## HNRNPM (Heterogeneous nuclear ribonucleoprotein M) in Homo sapiens (entries 1 to 281 of 1405)

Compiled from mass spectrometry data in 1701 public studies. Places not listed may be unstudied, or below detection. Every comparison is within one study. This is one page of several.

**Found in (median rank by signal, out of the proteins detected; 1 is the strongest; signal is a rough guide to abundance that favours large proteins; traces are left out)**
D283 Med cells [no. 8 of 9600 (1 study)]
SF188 cells [no. 9 of 2800 (1 study)]
osteosarcoma cells [no. 16 of 7100 (1 study)]
293T cells (Homo sapiens with Severe acute respiratory syndrome coronavirus 2) [no. 17 of 7600 (1 study)]
embryoid bodies [no. 17 of 7200 (1 study)]
giant cell tumor of bone cells [no. 20 of 7000 (1 study)]
iPSC-derived neural cells [no. 22 of 8300 (1 study)]
LNCaP-abl cells [no. 12 of 1900 (1 study)]
naive pluripotent stem cells [no. 19 of 4300 (1 study)]
RH36 cells [no. 19 of 4300 (1 study)]
MD55A3 cells [no. 28 of 7700 (1 study)]
urothelial cells [no. 28 of 7500 (1 study)]
H9 embryonic stem cells [no. 22 of 4600 (1 study)]
spleen [no. 19 of 3200 (1 study)]
iPSC-derived cardiac cells [no. 28 of 6800 (1 study)]
SaOS-2 cells [no. 25 of 5400 (2 studies, 6 to 44)]
CHME3 cells [no. 21 of 3800 (1 study)]
urothelial cells (Homo sapiens with BK polyomavirus) [no. 30 of 7500 (1 study)]
acute myeloid leukemia cells [no. 24 of 4300 (1 study)]
JJN-3 cells [no. 34 of 8400 (1 study)]
Expi293F cells [no. 22 of 3400 (1 study)]
embryonic stem cells [no. 32 of 7100 (6 studies, 16 to 240)]
MOLT-4 cells [no. 30 of 5600 (2 studies, 10 to 51)]
BT-549 cells [no. 32 of 5900 (4 studies, 30 to 180)]
iPSC-derived podocytes [no. 24 of 3400 (1 study)]
LS180 cells [no. 43 of 11000 (1 study)]
OCI-Ly1 cells [no. 37 of 7900 (1 study)]
TEX cells [no. 35 of 6800 (1 study)]
renal proximal tubular epithelial cells [no. 37 of 7500 (1 study)]
1321N1 cells [no. 45 of 11000 (1 study)]
U1 cells (Homo sapiens with Human immunodeficiency virus 1) [no. 35 of 6400 (1 study)]
Flp-In T-REx 293 cells [no. 40 of 8300 (1 study)]
VL-17A cells [no. 35 of 6100 (1 study)]
Huh7 cells (Homo sapiens with SARS coronavirus) [no. 36 of 6500 (1 study)]
WaGa cells (Homo sapiens with Merkel cell polyomavirus) [no. 29 of 4200 (1 study)]
NALM-6 cells [no. 41 of 8100 (1 study)]
Hep3B2.1-7 cells [no. 37 of 6600 (1 study)]
neural stem cell spheroids [no. 24 of 2600 (1 study)]
SET-2 cells [no. 36 of 5900 (1 study)]
Flp-In 293 cells [no. 41 of 7700 (1 study)]
iPSC-derived neuronal cells [no. 41 of 7600 (1 study)]
renal proximal tubular epithelial cells (Homo sapiens with BK polyomavirus) [no. 41 of 7500 (1 study)]
NCI-H929 cells [no. 44 of 8500 (1 study)]
KM12L4a cells [no. 36 of 5600 (1 study)]
KMS-34 cells [no. 34 of 4700 (1 study)]
fibroblasts (Homo sapiens with Human betaherpesvirus 5) [no. 42 of 6900 (1 study)]
SK-N-BE(2) cells (Homo sapiens with Human alphaherpesvirus 3) [no. 38 of 5600 (1 study)]
Ewing sarcoma cells [no. 44 of 7300 (1 study)]
pancreatic neuroendocrine neoplasm [no. 43 of 7000 (1 study)]
medulloblastoma tumor [no. 47 of 8300 (1 study)]
HEK293 Flp-In cells [no. 48 of 8400 (1 study)]
SK-MEL-28 cells [no. 44 of 7000 (2 studies)]
HEK293T cells (Homo sapiens with Human immunodeficiency virus 1) [no. 15 of 800 (1 study)]
KYSE-270 cells [no. 49 of 8300 (1 study)]
Huh7 cells (Homo sapiens with MERS coronavirus) [no. 45 of 6900 (1 study)]
HFFF2 cells (Homo sapiens with Human betaherpesvirus 5) [no. 45 of 6800 (1 study)]
brainstem organoids [no. 30 of 3000 (1 study)]
medulloblastoma [no. 48 of 7700 (2 studies, 41 to 55)]
UT-7 cells [no. 42 of 5900 (1 study)]
KG-1 cells [no. 43 of 6000 (1 study)]
breast cell lines [no. 27 of 2300 (1 study)]
A549 cells (Homo sapiens with Human adenovirus C serotype 5) [no. 42 of 5600 (1 study)]
CD34+ hematopoietic stem/progenitor cells [no. 47 of 7000 (1 study)]
SD-1 cells [no. 43 of 5700 (1 study)]
T-REx-293 cells [no. 48 of 7100 (2 studies, 46 to 50)]
honeycomb cyst airway [no. 34 of 3500 (1 study)]
TIG-3 cells [no. 47 of 6700 (1 study)]
urothelial tumoroids [no. 36 of 3800 (1 study)]
small airway [no. 30 of 2600 (1 study)]
KBM-7 cells [no. 51 of 7500 (1 study)]
urothelial tumor cells [no. 36 of 3700 (1 study)]
HSMM-C3 cells [no. 38 of 4100 (1 study)]
bladder cancer cell lines [no. 42 of 4900 (1 study)]
RS4;11 cells [no. 46 of 5800 (1 study)]
KARPAS-45 cells [no. 35 of 3400 (1 study)]
IMR-90 cells [no. 53 of 7500 (1 study)]
1411H cells [no. 28 of 2100 (1 study)]
1BR3-hTERT cells [no. 53 of 7400 (1 study)]
SKOV3-IP1 cells [no. 49 of 6300 (1 study)]
iPSC-derived astrocytes (Homo sapiens with JC polyomavirus) [no. 54 of 7600 (1 study)]
KG-1a cells [no. 48 of 6000 (1 study)]
ABC-1 cells [no. 36 of 3300 (1 study)]
astrocytes (Homo sapiens with Human immunodeficiency virus 1 with Severe acute respiratory syndrome coronavirus 2) [no. 47 of 5600 (1 study)]
HFFF-TERT fibroblasts [no. 53 of 6900 (2 studies, 51 to 55)]
EOL-1 cells [no. 49 of 5900 (1 study)]
Ewing sarcoma xenograft tumors (Homo sapiens with Mus musculus) [no. 48 of 5600 (1 study)]
fibroblasts (Homo sapiens with Murine respirovirus) [no. 55 of 7300 (1 study)]
Burkitt lymphoma tumor [no. 45 of 4900 (1 study)]
293T cells [no. 48 of 5400 (2 studies, 15 to 80)]
Merkel cell carcinoma xenograft tumor (Homo sapiens with Mus musculus) [no. 67 of 11000 (1 study)]
HPB-ALL cells [no. 37 of 3200 (1 study)]
CD4+CCR6+ T cells [no. 46 of 5000 (1 study)]
OCI-AML5 cells [no. 50 of 5900 (1 study)]
SEM cells [no. 59 of 8100 (1 study)]
BPH1 cells [no. 26 of 1600 (1 study)]
Kasumi-1 cells [no. 44 of 4500 (3 studies, 26 to 130)]
Hs 578T cells [no. 50 of 5600 (2 studies, 36 to 63)]
SW480 and SW620 cells [no. 40 of 3700 (1 study)]
HAP1 cells [no. 56 of 7000 (12 studies, middle half 41 to 110)]
HFFF-TERT fibroblasts (Homo sapiens with Vaccinia virus) [no. 56 of 6900 (2 studies, 51 to 60)]
HEL92.1.7 cells [no. 51 of 5800 (1 study)]
Huh7 cells (Homo sapiens with Severe acute respiratory syndrome coronavirus 2) [no. 52 of 5900 (2 studies, 20 to 83)]
U-937 cells [no. 47 of 4900 (7 studies, 23 to 200)]
C-28/I2 cells [no. 42 of 3800 (1 study)]
SNU-C5 cells (Homo sapiens with Escherichia coli) [no. 65 of 9100 (1 study)]
SIG-M5 cells [no. 52 of 5800 (1 study)]
OCI-AML2 cells [no. 50 of 5200 (2 studies, 41 to 58)]
CD4+ CAR-T cells [no. 49 of 5100 (1 study)]
Mast97 cells [no. 65 of 8700 (1 study)]
gastric cancer cell lines [no. 61 of 7500 (1 study)]
cortical plate [no. 36 of 2600 (1 study)]
astrocytes (Homo sapiens with Severe acute respiratory syndrome coronavirus 2) [no. 53 of 5600 (1 study)]
MDA-MB-435 cells [no. 32 of 2000 (1 study)]
OCI-AML3 cells [no. 47 of 4300 (3 studies, 46 to 210)]
MM6 cells [no. 55 of 5900 (1 study)]
pericytes (Homo sapiens with Human immunodeficiency virus 1 with Severe acute respiratory syndrome coronavirus 2) [no. 58 of 6500 (1 study)]
LS1034 cells [no. 64 of 7900 (1 study)]
Mono-Mac-6 cells [no. 56 of 6000 (1 study)]
SNU-C5 cells [no. 65 of 8000 (1 study)]
pericytes [no. 59 of 6500 (1 study)]
cultured cancer cells [no. 67 of 8300 (1 study)]
NB4 cells [no. 52 of 4900 (2 studies, 46 to 57)]
cancer cell lines [no. 62 of 6900 (2 studies, 28 to 95)]
thymus [no. 41 of 3100 (1 study)]
MAST109 cells [no. 70 of 8700 (1 study)]
HaCaT cells (Homo sapiens with Human alphaherpesvirus 1) [no. 57 of 5800 (1 study)]
NCI-H660 cells [no. 73 of 9500 (1 study)]
GSC456 glioblastoma stem cells [no. 63 of 7000 (1 study)]
RKO cells [no. 55 of 5200 (9 studies, middle half 45 to 81)]
ML-2 cells [no. 58 of 5800 (1 study)]
induced pluripotent stem cells [no. 64 of 7000 (20 studies, middle half 40 to 100)]
cortical organoids [no. 53 of 4800 (5 studies, 30 to 340)]
RD cells (Homo sapiens with Enterovirus A71) [no. 39 of 2600 (1 study)]
PLB-985 cells [no. 59 of 5900 (1 study)]
NCI-H1568 cells [no. 65 of 7200 (1 study)]
KM12 cells [no. 58 of 5500 (2 studies, 35 to 80)]
ME-1 cells [no. 59 of 5800 (1 study)]
peripheral blood AML blasts [no. 58 of 5500 (1 study)]
THP-1 cells (Homo sapiens with Semliki Forest virus) [no. 55 of 4900 (1 study)]
SCC13 cells [no. 52 of 4400 (1 study)]
PL-21 cells [no. 60 of 5700 (1 study)]
pericytes (Homo sapiens with Severe acute respiratory syndrome coronavirus 2) [no. 64 of 6500 (1 study)]
RMG-1 cells [no. 40 of 2500 (1 study)]
HFFF2 cells [no. 65 of 6700 (1 study)]
P12-ICHIKAWA cells [no. 46 of 3300 (1 study)]
valve interstitial cells [no. 70 of 7600 (1 study)]
RCC4 cells [no. 64 of 6300 (1 study)]
stem cell-derived cerebral organoids [no. 60 of 5600 (1 study)]
HEK293T cells (Homo sapiens with Human immunodeficiency virus 2) [no. 23 of 820 (1 study)]
peripheral blood leukemia cells [no. 61 of 5600 (3 studies, 61 to 80)]
GP2d cells [no. 64 of 6200 (1 study)]
pluripotent stem cell-derived neurons [no. 52 of 4100 (1 study)]
ALL-SIL cells [no. 47 of 3300 (1 study)]
HFFF-TERT fibroblasts (Homo sapiens with Human betaherpesvirus 5) [no. 68 of 7000 (2 studies, 54 to 83)]
osteoblasts [no. 69 of 7100 (1 study)]
neural stem cells [no. 76 of 8400 (2 studies, 36 to 120)]
LOUCY cells [no. 50 of 3600 (1 study)]
RPMI-8226 cells [no. 58 of 4900 (3 studies, 40 to 150)]
testis [no. 52 of 3900 (2 studies, 42 to 62)]
QBI-293 cells [no. 70 of 7000 (1 study)]
HL-60 cells [no. 57 of 4600 (6 studies, 21 to 170)]
NCI-H1975 cells [no. 62 of 5500 (2 studies, 53 to 72)]
pancreatic duct-like organoids [no. 61 of 5200 (2 studies, 47 to 75)]
WM239A cells [no. 72 of 7200 (1 study)]
A673 cells [no. 66 of 5900 (2 studies, 63 to 68)]
bone marrow leukemic blasts [no. 40 of 2200 (1 study)]
JeKo-1 cells [no. 64 of 5500 (1 study)]
CCRF-CEM cells [no. 52 of 3600 (1 study)]
Huh7 cells [no. 70 of 6500 (14 studies, middle half 50 to 96)]
SKM-1 cells [no. 67 of 6000 (1 study)]
epithelium overlying fibroblastic foci [no. 44 of 2500 (1 study)]
umbilical cord blood [no. 41 of 2200 (1 study)]
diffuse intrinsic pontine glioma cells [no. 45 of 2600 (1 study)]
tumor pericytes [no. 66 of 5600 (1 study)]
N/TERT-1 keratinocytes [no. 74 of 6900 (1 study)]
SK-MEL-147 cells [no. 80 of 8000 (1 study)]
RD cells [no. 79 of 7700 (2 studies, 21 to 140)]
KCNR cells [no. 84 of 8700 (1 study)]
tumor [no. 71 of 6200 (1 study)]
MEL202 R625G-DEG cells [no. 80 of 7900 (1 study)]
Huh-7 Lunet cells [no. 47 of 2700 (1 study)]
PeTa cells [no. 55 of 3700 (1 study)]
naive T cells [no. 67 of 5400 (1 study)]
retinal pigment epithelium [no. 77 of 7100 (1 study)]
HEK293 cells [no. 66 of 5300 (54 studies, middle half 42 to 100)]
OECM-1 cells [no. 75 of 6700 (1 study)]
SK-N-SH cells [no. 53 of 3300 (1 study)]
metastatic tumor [no. 42 of 2100 (1 study)]
HSC-6 cells [no. 53 of 3200 (1 study)]
BJ-5ta cells [no. 75 of 6400 (1 study)]
HEK293T cells [no. 66 of 4900 (49 studies, middle half 33 to 120)]
NCI-H838 cells [no. 53 of 3100 (1 study)]
ovarian clear cell carcinoma cells [no. 74 of 6100 (1 study)]
neurons [no. 72 of 5800 (1 study)]
iPS cells [no. 55 of 3400 (5 studies, 25 to 170)]
LM3 cells [no. 69 of 5300 (1 study)]
Caco-2 cells (Homo sapiens with Severe acute respiratory syndrome coronavirus 2) [no. 68 of 5100 (4 studies, 40 to 170)]
HK-2 cells (Homo sapiens with Severe acute respiratory syndrome coronavirus 2) [no. 63 of 4300 (1 study)]
DKFZ-BT40 cells [no. 72 of 5600 (1 study)]
HK-2 cells [no. 66 of 4600 (2 studies, 42 to 89)]
HCCLM3 cells [no. 74 of 5800 (1 study)]
A549-ACE2 cells [no. 73 of 5700 (3 studies, 14 to 220)]
SH-SY5Y cells [no. 82 of 7100 (16 studies, middle half 47 to 110)]
22Rv1 cells [no. 69 of 5100 (9 studies, middle half 39 to 190)]
lymphoblastoid cells [no. 58 of 3600 (2 studies, 49 to 68)]
MKL-1 cells (Homo sapiens with Merkel cell polyomavirus) [no. 61 of 3900 (1 study)]
PEER cells [no. 57 of 3400 (1 study)]
CD3+ T cells [no. 55 of 3100 (1 study)]
MDA-MB-468 cells [no. 74 of 5600 (5 studies, 30 to 95)]
DAOY cells [no. 76 of 5900 (2 studies, 48 to 100)]
A549-ACE2 cells (Homo sapiens with Severe acute respiratory syndrome coronavirus 2) [no. 75 of 5700 (3 studies, 19 to 220)]
cerebral organoids [no. 73 of 5400 (9 studies, middle half 42 to 86)]
double-positive cells [no. 76 of 5800 (1 study)]
H1792 cells [no. 54 of 2900 (1 study)]
peripheral blood leukocytes [no. 64 of 4100 (1 study)]
glioblastoma stem cells [no. 54 of 2900 (2 studies, 50 to 59)]
LP-1 cells [no. 91 of 8100 (1 study)]
SNU-423 cells [no. 82 of 6600 (1 study)]
OPM-2 cells [no. 91 of 8100 (1 study)]
A549 cells (Homo sapiens with Simian adenovirus Y25 with Severe acute respiratory syndrome coronavirus 2) [no. 81 of 6400 (1 study)]
liver sinusoidal endothelial cells [no. 84 of 6800 (1 study)]
chronic lymphocytic leukemia cells [no. 63 of 3800 (3 studies, 13 to 79)]
MRC-5 cells (Homo sapiens with Simian adenovirus Y25 with Severe acute respiratory syndrome coronavirus 2) [no. 79 of 5900 (1 study)]
OMM2.3 cells [no. 59 of 3300 (1 study)]
Calu-3 cells [no. 89 of 7400 (2 studies, 35 to 140)]
neural progenitor cells [no. 65 of 4000 (6 studies, 26 to 120)]
memory T cells [no. 77 of 5500 (1 study)]
ventricular zone [no. 53 of 2600 (1 study)]
iPSC-derived neurons [no. 86 of 6800 (6 studies, 37 to 180)]
HFF-1 cells (Homo sapiens with Human betaherpesvirus 5) [no. 75 of 5100 (1 study)]
SK-N-SH cells (Homo sapiens with West Nile virus) [no. 60 of 3200 (1 study)]
luminal progenitor cells [no. 81 of 5800 (1 study)]
RERF-LC-KJ cells [no. 61 of 3300 (1 study)]
iPSC-derived myoblasts [no. 81 of 5700 (1 study)]
SW620 cells [no. 76 of 5000 (6 studies, 23 to 120)]
SK-N-SH cells (Homo sapiens with Japanese encephalitis virus) [no. 61 of 3200 (1 study)]
T24 cells [no. 72 of 4400 (4 studies, 38 to 160)]
A549-hACE2 cells [no. 89 of 6700 (1 study)]
NT2 cells [no. 85 of 6100 (2 studies, 63 to 110)]
NCM460 cells [no. 40 of 1300 (1 study)]
A549-hACE2 cells (Homo sapiens with Severe acute respiratory syndrome coronavirus 2) [no. 90 of 6700 (1 study)]
cervical squamous cell carcinoma cells [no. 88 of 6300 (1 study)]
HSB-2 cells [no. 64 of 3300 (1 study)]
PSN1 cells [no. 100 of 8900 (1 study)]
regulatory T cells [no. 62 of 3100 (1 study)]
induced regulatory T cells [no. 66 of 3500 (1 study)]
telencephalic organoids [no. 86 of 5900 (1 study)]
dermal lymphatic endothelial cells [no. 77 of 4600 (1 study)]
glioma stem cells [no. 95 of 7000 (3 studies, 91 to 120)]
HCT116 cells [no. 81 of 5100 (34 studies, middle half 58 to 150)]
conventional CD4+ T cells [no. 62 of 3000 (1 study)]
N/TERT keratinocytes [no. 78 of 4700 (1 study)]
MOLT-16 cells [no. 66 of 3400 (1 study)]
hESC-derived organoids [no. 97 of 7200 (1 study)]
A1847 cells [no. 76 of 4400 (1 study)]
AC16 cells (Homo sapiens with Severe acute respiratory syndrome coronavirus 2) [no. 76 of 4400 (1 study)]
SW48 cells [no. 67 of 3400 (1 study)]
MEG-01 cells [no. 99 of 7300 (2 studies, 42 to 160)]
SK-N-SH cells (Homo sapiens with Severe acute respiratory syndrome coronavirus 2) [no. 79 of 4600 (1 study)]
iPSC-derived retinal pigment epithelium [no. 100 of 7600 (1 study)]
B-ALL cells [no. 50 of 1800 (1 study)]
SUIT-2.028 cells [no. 49 of 1700 (1 study)]
kidney organoids [no. 73 of 3800 (2 studies, 65 to 81)]
CD34+ bone marrow cells [no. 76 of 4100 (1 study)]
metastatic pancreatic ductal adenocarcinoma tumor [no. 100 of 7000 (1 study)]
low-grade serous ovarian carcinoma cell lines [no. 89 of 5500 (1 study)]
C1R cells [no. 57 of 2200 (1 study)]
DLD-1 cells [no. 75 of 3800 (9 studies, middle half 53 to 88)]
craniopharyngioma [no. 73 of 3600 (1 study)]
kidney tubular epithelial cells [no. 120 of 9200 (1 study)]
T-ALL cells [no. 86 of 4800 (2 studies, 12 to 160)]
UMRC-2 cells [no. 61 of 2400 (1 study)]
CuFi-5 cells [no. 76 of 3700 (1 study)]
Calu-3 cells (Homo sapiens with Severe acute respiratory syndrome coronavirus 2) [no. 110 of 7400 (4 studies, 56 to 190)]
HEK293T cells (Homo sapiens with Severe acute respiratory syndrome coronavirus 2) [no. 91 of 5200 (1 study)]
OKF6/TERT1 cells [no. 81 of 4100 (1 study)]
trophectoderm-like cells [no. 120 of 8600 (1 study)]
MIA PaCa-2 cells [no. 90 of 5100 (13 studies, middle half 67 to 170)]
A431/CCKBR cells [no. 75 of 3500 (1 study)]
proximal tubular epithelial cells [no. 100 of 6400 (1 study)]
induced neurons [no. 97 of 5900 (5 studies, 88 to 270)]